# RNA-binding motif protein, Y chromosome, family 1 member B (RBMY1B) in Homo sapiens

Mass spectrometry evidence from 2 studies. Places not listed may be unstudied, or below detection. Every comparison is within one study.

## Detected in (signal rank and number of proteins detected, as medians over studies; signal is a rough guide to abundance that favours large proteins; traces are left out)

SK-MEL-2 cells; no. 2500 of 6600 (1 study)

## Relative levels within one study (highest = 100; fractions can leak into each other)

SK-MEL-2 cells 100

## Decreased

PeS-9 (4 µM, 48 h) vs DMSO vehicle — human 22Rv1 prostate cancer cells — 1.6-fold (n=3)